Caenorhabditis elegans rsp-2 (Probable splicing factor, arginine/serine-rich 2)

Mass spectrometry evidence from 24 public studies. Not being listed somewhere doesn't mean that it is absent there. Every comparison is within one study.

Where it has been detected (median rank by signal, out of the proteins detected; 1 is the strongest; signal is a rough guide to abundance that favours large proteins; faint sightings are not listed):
- L4 larva — rank 670 of 6000 (1 study)
- embryo — rank 590 of 1900 (1 study)
- whole organism — rank 990 of 4100 (6 studies, 420 to 1800)
- young adult — rank 1100 of 5200 (2 studies, 820 to 1400)
- whole animal — rank 1200 of 5000 (3 studies, 930 to 1800)
- whole body — rank 1300 of 5200 (6 studies, 400 to 1900)
- intestine — rank 1100 of 2100 (1 study)
- adult worm — rank 1100 of 2100 (1 study)
- dauer larva — rank 1500 of 3100 (1 study)
- gonad — rank 1700 of 2500 (1 study)
- larva — rank 2100 of 3300 (1 study)
- gravid adult — rank 2200 of 3400 (1 study)

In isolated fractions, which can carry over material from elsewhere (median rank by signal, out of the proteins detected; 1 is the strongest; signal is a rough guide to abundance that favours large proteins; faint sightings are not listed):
- L4 larva, mitochondria — rank 700 of 5900 (1 study)
- whole animal, insoluble fraction — rank 890 of 3900 (1 study)

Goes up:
- day 6 vs day 0, wild type — insoluble protein aggregates from Caenorhabditis elegans — 4x (n=3)
- ufd-3 mutant vs wild type — whole Caenorhabditis elegans worms — 1.6x (n=3)

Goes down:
- adult day 5 vs adult day 1 — single whole adult Caenorhabditis elegans worms — 2x (n=11)
- day 5 vs day 1 of adulthood, wild type — whole adult C. elegans worms — 2.3x (n=4)
- day 15 vs day 1 of adulthood, wild type — whole adult C. elegans worms — 2.8x (n=4)

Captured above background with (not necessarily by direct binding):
- unmodified C RNA bait vs beads only — streptavidin bead pull-downs from gravid adult Caenorhabditis elegans lysate — quantified only in unmodified C (n=3)
- UV-crosslinked vs non-crosslinked oligo(dT) capture, wild type — oligo(dT) pull-downs from young adult wild-type Caenorhabditis elegans worms — 10x (n=2)
- UV-crosslinked vs non-crosslinked oligo(dT) capture, vhl-1(ok161) mutant — oligo(dT) pull-downs from young adult vhl-1(ok161) mutant Caenorhabditis elegans worms — 7x (n=2)

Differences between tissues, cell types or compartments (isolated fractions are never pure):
- gonad vs intestine, single-worm tissue — Caenorhabditis elegans — 3.3x lower (n=6)
- gonad vs intestine, tissue pooled from five worms — Caenorhabditis elegans — 2.5x lower (n=4)
- gonad vs intestine — Caenorhabditis elegans — 3x lower (n=3)